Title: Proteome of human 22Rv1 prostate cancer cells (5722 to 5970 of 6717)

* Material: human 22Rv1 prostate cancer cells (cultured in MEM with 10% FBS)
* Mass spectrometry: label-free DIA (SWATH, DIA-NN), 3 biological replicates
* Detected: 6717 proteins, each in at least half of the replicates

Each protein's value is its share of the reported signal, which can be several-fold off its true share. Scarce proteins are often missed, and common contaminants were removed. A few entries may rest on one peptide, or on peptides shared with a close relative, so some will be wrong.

Rank,Symbol,Protein id,Protein name,Share (ppm)
5722,OTUD7B,Q6GQQ9,OTU domain-containing protein 7B,9.9
5723,PARP12,Q9H0J9,Protein mono-ADP-ribosyltransferase PARP12,9.9
5724,SIPA1L1,O43166,Signal-induced proliferation-associated 1-like protein 1,9.9
5725,GGCX,P38435,Vitamin K-dependent gamma-carboxylase,9.9
5726,MUTYH,Q9UIF7,Adenine DNA glycosylase,9.9
5727,PABIR1,Q96E09,PPP2R1A-PPP2R2A-interacting phosphatase regulator 1,9.9
5728,SMARCAD1,Q9H4L7,SWI/SNF-related matrix-associated actin-dependent regulator of chromatin subfamily A containing DEAD/H box 1,9.9
5729,PIGM,Q9H3S5,"GPI alpha-1,4-mannosyltransferase I, catalytic subunit",9.9
5730,ECE1,P42892,Endothelin-converting enzyme 1,9.9
5731,SERINC1,Q9NRX5,Serine incorporator 1,9.9
5732,PDZD8,Q8NEN9,PDZ domain-containing protein 8,9.9
5733,NSMAF,Q92636,Protein FAN,9.8
5734,BRMS1,Q9HCU9,Breast cancer metastasis-suppressor 1,9.8
5735,CENPH,Q9H3R5,Centromere protein H,9.8
5736,RBM12B,Q8IXT5,RNA-binding protein 12B,9.8
5737,TTYH3,Q9C0H2,Protein tweety homolog 3,9.8
5738,COX17,Q14061,Cytochrome c oxidase copper chaperone,9.8
5739,SLC4A4,Q9Y6R1,Electrogenic sodium bicarbonate cotransporter 1,9.8
5740,KDM4A,O75164,Lysine-specific demethylase 4A,9.8
5741,SRD5A3,Q9H8P0,Polyprenal reductase,9.8
5742,RECQL4,O94761,ATP-dependent DNA helicase Q4,9.8
5743,PRKACB,P22694,cAMP-dependent protein kinase catalytic subunit beta,9.8
5744,SLC39A10,Q9ULF5,Zinc transporter ZIP10,9.8
5745,MYCBP2,O75592,E3 ubiquitin-protein ligase MYCBP2,9.8
5746,PPP1R12C,Q9BZL4,Protein phosphatase 1 regulatory subunit 12C,9.8
5747,STX1A,Q16623,Syntaxin-1A,9.8
5748,ELOVL7,A1L3X0,Very long chain fatty acid elongase 7,9.8
5749,INPP4B,O15327,Inositol polyphosphate 4-phosphatase type II,9.8
5750,NOL3,O60936,Nucleolar protein 3,9.7
5751,RBFA,Q8N0V3,"Putative ribosome-binding factor A, mitochondrial",9.7
5752,DAB2IP,Q5VWQ8,Disabled homolog 2-interacting protein,9.7
5753,ABHD5,Q8WTS1,1-acylglycerol-3-phosphate O-acyltransferase ABHD5,9.7
5754,CAPN5,O15484,Calpain-5,9.7
5755,ANO10,Q9NW15,Anoctamin-10,9.7
5756,ZNF830,Q96NB3,Zinc finger protein 830,9.7
5757,C9orf72,Q96LT7,Guanine nucleotide exchange factor C9orf72,9.7
5758,CACNA2D1,P54289,Voltage-dependent calcium channel subunit alpha-2/delta-1,9.7
5759,ETV6,P41212,Transcription factor ETV6,9.7
5760,SMUG1,Q53HV7,Single-strand selective monofunctional uracil DNA glycosylase,9.7
5761,SAP30,O75446,Histone deacetylase complex subunit SAP30,9.7
5762,TSC22D1,Q15714,TSC22 domain family protein 1,9.6
5763,SPPL2B,Q8TCT7,Signal peptide peptidase-like 2B,9.6
5764,FAM117B,Q6P1L5,Protein FAM117B,9.6
5765,FAM241B,Q96D05,Protein FAM241B,9.6
5766,ARHGEF10L,Q9HCE6,Rho guanine nucleotide exchange factor 10-like protein,9.6
5767,SMPDL3B,Q92485,Acid sphingomyelinase-like phosphodiesterase 3b,9.6
5768,IFIH1,Q9BYX4,Interferon-induced helicase C domain-containing protein 1,9.6
5769,SLC25A23,Q9BV35,Mitochondrial adenyl nucleotide antiporter SLC25A23,9.6
5770,EIF4ENIF1,Q9NRA8,Eukaryotic translation initiation factor 4E transporter,9.6
5771,NRDE2,Q9H7Z3,Nuclear exosome regulator NRDE2,9.6
5772,RABGAP1L,Q5R372,Rab GTPase-activating protein 1-like,9.6
5773,FAM234A,Q9H0X4,Protein FAM234A,9.6
5774,ZNF706,Q9Y5V0,Zinc finger protein 706,9.5
5775,MIS12,Q9H081,Protein MIS12 homolog,9.5
5776,CNEP1R1,Q8N9A8,Nuclear envelope phosphatase-regulatory subunit 1,9.5
5777,PATJ,Q8NI35,InaD-like protein,9.5
5778,IFRD1,O00458,Interferon-related developmental regulator 1,9.5
5779,RAD51AP1,Q96B01,RAD51-associated protein 1,9.5
5780,SLC39A11,Q8N1S5,Zinc transporter ZIP11,9.5
5781,NR2C2,P49116,Nuclear receptor subfamily 2 group C member 2,9.5
5782,TAF4,O00268,Transcription initiation factor TFIID subunit 4,9.5
5783,AFF4,Q9UHB7,AF4/FMR2 family member 4,9.5
5784,ARFRP1,Q13795,ADP-ribosylation factor-related protein 1,9.5
5785,OXR1,Q8N573,Oxidation resistance protein 1,9.5
5786,CRABP2,P29373,Cellular retinoic acid-binding protein 2,9.5
5787,FHIP1A,Q05DH4,FHF complex subunit HOOK-interacting protein 1A,9.5
5788,MSH6,P52701,DNA mismatch repair protein Msh6,9.5
5789,SNCA,P37840,Alpha-synuclein,9.5
5790,RBL2,Q08999,Retinoblastoma-like protein 2,9.5
5791,CEP350,Q5VT06,Centrosome-associated protein 350,9.5
5792,MGA,Q8IWI9,MAX gene-associated protein,9.5
5793,MTSS2,Q765P7,Protein MTSS 2,9.5
5794,INTS15,Q96N11,Integrator complex subunit 15,9.5
5795,FOXJ3,Q9UPW0,Forkhead box protein J3,9.5
5796,MRFAP1,Q9Y605,MORF4 family-associated protein 1,9.5
5797,FRA10AC1,Q70Z53,Protein FRA10AC1,9.4
5798,YIPF5,Q969M3,Protein YIPF5,9.4
5799,STXBP5,Q5T5C0,Syntaxin-binding protein 5,9.4
5800,ARNT,P27540,Aryl hydrocarbon receptor nuclear translocator,9.4
5801,PTEN,P60484,"Phosphatidylinositol 3,4,5-trisphosphate 3-phosphatase and dual-specificity protein phosphatase PTEN",9.4
5802,RB1CC1,Q8TDY2,RB1-inducible coiled-coil protein 1,9.4
5803,SECISBP2L,Q93073,Selenocysteine insertion sequence-binding protein 2-like,9.4
5804,AURKA,O14965,Aurora kinase A,9.4
5805,HMBOX1,Q6NT76,Homeobox-containing protein 1,9.4
5806,USP43,Q70EL4,Ubiquitin carboxyl-terminal hydrolase 43,9.4
5807,CDK13,Q14004,Cyclin-dependent kinase 13,9.4
5808,TOPBP1,Q92547,DNA topoisomerase 2-binding protein 1,9.4
5809,EXT2,Q93063,Exostosin-2,9.4
5810,AP1S2,P56377,AP-1 complex subunit sigma-2,9.4
5811,PHF20L1,A8MW92,PHD finger protein 20-like protein 1,9.4
5812,MAP1LC3A,Q9H492,Microtubule-associated protein 1 light chain 3 alpha,9.3
5813,SIRT6,Q8N6T7,NAD-dependent protein deacylase sirtuin-6,9.3
5814,MROH6,A6NGR9,Maestro heat-like repeat-containing protein family member 6,9.3
5815,RPP25,Q9BUL9,Ribonuclease P protein subunit p25,9.3
5816,C12orf57,Q99622,Protein C10,9.3
5817,ZFYVE16,Q7Z3T8,Zinc finger FYVE domain-containing protein 16,9.3
5818,CHAF1B,Q13112,Chromatin assembly factor 1 subunit B,9.3
5819,DGKA,P23743,Diacylglycerol kinase alpha,9.3
5820,CCDC90B,Q9GZT6,"Coiled-coil domain-containing protein 90B, mitochondrial",9.3
5821,LYSMD1,Q96S90,LysM and putative peptidoglycan-binding domain-containing protein 1,9.3
5822,ITGB5,P18084,Integrin beta-5,9.3
5823,ATG2A,Q2TAZ0,Autophagy-related protein 2 homolog A,9.3
5824,IBTK,Q9P2D0,Inhibitor of Bruton tyrosine kinase,9.3
5825,PYGO2,Q9BRQ0,Pygopus homolog 2,9.3
5826,FAT1,Q14517,Protocadherin Fat 1,9.3
5827,ADAM17,P78536,Disintegrin and metalloproteinase domain-containing protein 17,9.3
5828,CPE,P16870,Carboxypeptidase E,9.3
5829,TNRC6B,Q9UPQ9,Trinucleotide repeat-containing gene 6B protein,9.3
5830,SPC24,Q8NBT2,Kinetochore protein Spc24,9.3
5831,ITPR1,Q14643,"Inositol 1,4,5-trisphosphate-gated calcium channel ITPR1",9.3
5832,HMGCR,P04035,3-hydroxy-3-methylglutaryl-coenzyme A reductase,9.3
5833,LIPE,Q05469,Hormone-sensitive lipase,9.2
5834,ELF3,P78545,ETS-related transcription factor Elf-3,9.2
5835,ENTPD5,O75356,Nucleoside diphosphate phosphatase ENTPD5,9.2
5836,ROGDI,Q9GZN7,Protein rogdi homolog,9.2
5837,CTNNAL1,Q9UBT7,Alpha-catulin,9.2
5838,CCNB2,O95067,G2/mitotic-specific cyclin-B2,9.2
5839,GSDME,O60443,Gasdermin-E,9.2
5840,PITPNM1,O00562,Membrane-associated phosphatidylinositol transfer protein 1,9.2
5841,FASTKD3,Q14CZ7,"FAST kinase domain-containing protein 3, mitochondrial",9.2
5842,AKAP10,O43572,"A-kinase anchor protein 10, mitochondrial",9.2
5843,CDC37L1,Q7L3B6,Hsp90 co-chaperone Cdc37-like 1,9.2
5844,SETDB1,Q15047,Histone-lysine N-methyltransferase SETDB1,9.2
5845,TTC7B,Q86TV6,Tetratricopeptide repeat protein 7B,9.2
5846,SNX15,Q9NRS6,Sorting nexin-15,9.2
5847,AP5S1,Q9NUS5,AP-5 complex subunit sigma-1,9.2
5848,BCAR1,P56945,Breast cancer anti-estrogen resistance protein 1,9.2
5849,ZC3H4,Q9UPT8,Zinc finger CCCH domain-containing protein 4,9.2
5850,LPCAT4,Q643R3,Lysophospholipid acyltransferase LPCAT4,9.1
5851,PARD6A,Q9NPB6,Partitioning defective 6 homolog alpha,9.1
5852,SLC45A3,Q96JT2,Solute carrier family 45 member 3,9.1
5853,UPRT,Q96BW1,Uracil phosphoribosyltransferase homolog,9.1
5854,SCAP,Q12770,Sterol regulatory element-binding protein cleavage-activating protein,9.1
5855,CCDC91,Q7Z6B0,Coiled-coil domain-containing protein 91,9.1
5856,ARHGAP21,Q5T5U3,Rho GTPase-activating protein 21,9.1
5857,UST,Q9Y2C2,Uronyl 2-sulfotransferase,9.1
5858,ANKRD27,Q96NW4,Ankyrin repeat domain-containing protein 27,9.1
5859,HERC5,Q9UII4,E3 ISG15--protein ligase HERC5,9.1
5860,DHRS3,O75911,Short-chain dehydrogenase/reductase 3,9.1
5861,TTK,P33981,Dual specificity protein kinase TTK,9.1
5862,SRR,Q9GZT4,Serine racemase,9.1
5863,LRRC8D,Q7L1W4,Volume-regulated anion channel subunit LRRC8D,9.1
5864,SH3D19,Q5HYK7,SH3 domain-containing protein 19,9.1
5865,ZNF511,Q8NB15,Zinc finger protein 511,9.1
5866,CACTIN,Q8WUQ7,Splicing factor Cactin,9.1
5867,SAA1,P0DJI8,Serum amyloid A-1 protein,9.1
5868,UQCRHL,A0A096LP55,"Cytochrome b-c1 complex subunit 6-like, mitochondrial",9.1
5869,OTUD4,Q01804,OTU domain-containing protein 4,9
5870,ACTR8,Q9H981,Actin-related protein 8,9
5871,ITGA5,P08648,Integrin alpha-5,9
5872,PLCD3,Q8N3E9,"1-phosphatidylinositol 4,5-bisphosphate phosphodiesterase delta-3",9
5873,PAXIP1,Q6ZW49,PAX-interacting protein 1,9
5874,PCLAF,Q15004,PCNA-associated factor,9
5875,VAMP4,O75379,Vesicle-associated membrane protein 4,9
5876,CD82,P27701,CD82 antigen,9
5877,NHLRC3,Q5JS37,NHL repeat-containing protein 3,9
5878,MAPT,P10636,Microtubule-associated protein tau,9
5879,ZNF512B,Q96KM6,Zinc finger protein 512B,9
5880,KLHDC2,Q9Y2U9,Kelch domain-containing protein 2,9
5881,MMACHC,Q9Y4U1,Cyanocobalamin reductase / alkylcobalamin dealkylase,9
5882,NEIL2,Q969S2,Endonuclease 8-like 2,9
5883,BACC1,Q8IXM2,BPTF-associated chromatin complex component 1,9
5884,SH3BGRL2,Q9UJC5,SH3 domain-binding glutamic acid-rich-like protein 2,9
5885,GMEB1,Q9Y692,Glucocorticoid modulatory element-binding protein 1,9
5886,NMT2,O60551,Glycylpeptide N-tetradecanoyltransferase 2,9
5887,SLC46A1,Q96NT5,Proton-coupled folate transporter,9
5888,SAT2,Q96F10,Thialysine N-epsilon-acetyltransferase,9
5889,HACE1,Q8IYU2,E3 ubiquitin-protein ligase HACE1,8.9
5890,HMG20B,Q9P0W2,SWI/SNF-related matrix-associated actin-dependent regulator of chromatin subfamily E member 1-related,8.9
5891,TSC22D2,O75157,TSC22 domain family protein 2,8.9
5892,PDE4D,Q08499,"3',5'-cyclic-AMP phosphodiesterase 4D",8.9
5893,STEEP1,Q9H5V9,STING ER exit protein,8.9
5894,ATP13A3,Q9H7F0,Polyamine-transporting ATPase 13A3,8.9
5895,WAC,Q9BTA9,WW domain-containing adapter protein with coiled-coil,8.9
5896,CTDSPL,O15194,CTD small phosphatase-like protein,8.9
5897,MMADHC,Q9H3L0,Cobalamin trafficking protein CblD,8.9
5898,MGAT5,Q09328,"Alpha-1,6-mannosylglycoprotein 6-beta-N-acetylglucosaminyltransferase A",8.9
5899,ZNF254,O75437,Zinc finger protein 254,8.9
5900,CES2,O00748,Cocaine esterase,8.9
5901,C4A/C4B,P0C0L4,Complement C4-A,8.9
5902,TRIM5,Q9C035,Tripartite motif-containing protein 5,8.8
5903,DPY19L1,Q2PZI1,Protein C-mannosyl-transferase DPY19L1,8.8
5904,PRKAA2,P54646,5'-AMP-activated protein kinase catalytic subunit alpha-2,8.8
5905,NUFIP1,Q9UHK0,FMR1-interacting protein NUFIP1,8.8
5906,HPS3,Q969F9,BLOC-2 complex member HPS3,8.8
5907,RNF103,O00237,E3 ubiquitin-protein ligase RNF103,8.8
5908,ANTXR2,P58335,Anthrax toxin receptor 2,8.8
5909,HYCC1,Q9BYI3,Hyccin,8.8
5910,LAMB2,P55268,Laminin subunit beta-2,8.8
5911,MFGE8,Q08431,Lactadherin,8.8
5912,FEM1B,Q9UK73,Protein fem-1 homolog B,8.8
5913,TJP3,O95049,Tight junction protein ZO-3,8.8
5914,EHBP1L1,Q8N3D4,EH domain-binding protein 1-like protein 1,8.8
5915,TASOR2,Q5VWN6,Protein TASOR 2,8.8
5916,GTPBP2,Q9BX10,GTP-binding protein 2,8.8
5917,ZDHHC5,Q9C0B5,Palmitoyltransferase ZDHHC5,8.8
5918,ZBTB7B,O15156,Zinc finger and BTB domain-containing protein 7B,8.8
5919,DEF6,Q9H4E7,Differentially expressed in FDCP 6 homolog,8.8
5920,CLDN3,O15551,Claudin-3,8.8
5921,IFT122,Q9HBG6,Intraflagellar transport protein 122 homolog,8.8
5922,TYW1,Q9NV66,S-adenosyl-L-methionine-dependent tRNA 4-demethylwyosine synthase TYW1,8.8
5923,PHKA2,P46019,"Phosphorylase b kinase regulatory subunit alpha, liver isoform",8.8
5924,RFX5,P48382,DNA-binding protein RFX5,8.7
5925,EMC9,Q9Y3B6,ER membrane protein complex subunit 9,8.7
5926,TSC22D4,Q9Y3Q8,TSC22 domain family protein 4,8.7
5927,APAF1,O14727,Apoptotic protease-activating factor 1,8.7
5928,PRNP,P04156,Major prion protein,8.7
5929,B4GALT7,Q9UBV7,"Beta-1,4-galactosyltransferase 7",8.7
5930,RXYLT1,Q9Y2B1,Ribitol-5-phosphate xylosyltransferase 1,8.7
5931,UNK,Q9C0B0,RING finger protein unkempt homolog,8.7
5932,DCAF10,Q5QP82,DDB1- and CUL4-associated factor 10,8.7
5933,MTRFR,Q9H3J6,Mitochondrial translation release factor in rescue,8.7
5934,ZNHIT6,Q9NWK9,Box C/D snoRNA protein 1,8.7
5935,FBXO28,Q9NVF7,F-box only protein 28,8.7
5936,RP9,Q8TA86,Retinitis pigmentosa 9 protein,8.7
5937,BNIP2,Q12982,BCL2/adenovirus E1B 19 kDa protein-interacting protein 2,8.7
5938,MICALL2,Q8IY33,MICAL-like protein 2,8.7
5939,GUF1,Q8N442,"Translation factor GUF1, mitochondrial",8.7
5940,NSRP1,Q9H0G5,Nuclear speckle splicing regulatory protein 1,8.7
5941,DCP1B,Q8IZD4,mRNA-decapping enzyme 1B,8.6
5942,AP4E1,Q9UPM8,AP-4 complex subunit epsilon-1,8.6
5943,RAB2B,Q8WUD1,Ras-related protein Rab-2B,8.6
5944,TMCO4,Q5TGY1,Transmembrane and coiled-coil domain-containing protein 4,8.6
5945,FAM83D,Q9H4H8,Protein FAM83D,8.6
5946,ITM2B,Q9Y287,Integral membrane protein 2B,8.6
5947,SLC16A3,O15427,Monocarboxylate transporter 4,8.6
5948,TARBP2,Q15633,RISC-loading complex subunit TARBP2,8.6
5949,ATG12,O94817,Ubiquitin-like protein ATG12,8.6
5950,SGTB,Q96EQ0,Small glutamine-rich tetratricopeptide repeat-containing protein beta,8.6
5951,UIMC1,Q96RL1,BRCA1-A complex subunit RAP80,8.6
5952,PACC1,Q9H813,Proton-activated chloride channel,8.6
5953,KIAA0930,Q6ICG6,Uncharacterized protein KIAA0930,8.6
5954,DNM1,Q05193,Dynamin-1,8.6
5955,WWC1,Q8IX03,Protein KIBRA,8.5
5956,CD320,Q9NPF0,CD320 antigen,8.5
5957,BASP1,P80723,Brain acid soluble protein 1,8.5
5958,TXNDC16,Q9P2K2,Thioredoxin domain-containing protein 16,8.5
5959,UGT8,Q16880,2-hydroxyacylsphingosine 1-beta-galactosyltransferase,8.5
5960,PIGG,Q5H8A4,"GPI ethanolamine phosphate transferase 2, catalytic subunit",8.5
5961,SPIRE1,Q08AE8,Protein spire homolog 1,8.5
5962,NUP42,O15504,Nucleoporin NUP42,8.5
5963,PPP1R16A,Q96I34,Protein phosphatase 1 regulatory subunit 16A,8.5
5964,BID,P55957,BH3-interacting domain death agonist,8.5
5965,SORT1,Q99523,Sortilin,8.5
5966,PLD2,O14939,Phospholipase D2,8.5
5967,ST14,Q9Y5Y6,Suppressor of tumorigenicity 14 protein,8.5
5968,VPS37A,Q8NEZ2,Vacuolar protein sorting-associated protein 37A,8.5
5969,SFT2D2,O95562,Vesicle transport protein SFT2B,8.5
5970,TPCN1,Q9ULQ1,Two pore channel protein 1,8.4